Title: Streptomyces coelicolor pyrF, Orotidine 5'-phosphate decarboxylase

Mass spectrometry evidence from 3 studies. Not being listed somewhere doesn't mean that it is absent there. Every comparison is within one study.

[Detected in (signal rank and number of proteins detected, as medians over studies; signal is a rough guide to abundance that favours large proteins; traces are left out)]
* cultured cells — #670 of 1800 (3 studies, 500 to 1200)

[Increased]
* strain 2H1I vs wild type, in Streptomyces coelicolor colonies grown on SFM agar: 17x (n=3)
* strain 9H1A vs wild type, in Streptomyces coelicolor colonies grown on SFM agar: 17x (n=3)